**Drosophila melanogaster Mad1, FI09619p**

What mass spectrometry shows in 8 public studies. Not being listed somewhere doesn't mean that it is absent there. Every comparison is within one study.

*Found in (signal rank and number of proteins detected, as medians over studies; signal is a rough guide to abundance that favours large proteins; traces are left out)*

• S2R+ cells; no. 1700 of 4200 (1 study)
• prepupa; no. 3000 of 6900 (1 study)
• larva; no. 2800 of 5000 (1 study)
• testis; no. 3200 of 5700 (1 study)

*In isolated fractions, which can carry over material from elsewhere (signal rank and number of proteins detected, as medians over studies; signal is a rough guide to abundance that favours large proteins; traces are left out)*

• embryo, nucleus; no. 290 of 3600 (1 study)
• S2 cells, lipid droplets; no. 420 of 4100 (1 study)
• Kc167 cells, nucleus; no. 610 of 3600 (1 study)
• L2-4 cells, soluble nuclear extract; no. 840 of 3800 (1 study)
• L2-4 cells, chromatin; no. 1000 of 3400 (1 study)

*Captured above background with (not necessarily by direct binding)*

• anti-protein A pull-downs from cryo-milled Drosophila melanogaster embryos | NTAP-Ph pull-down vs mock pull-down | 3.1x (n=3)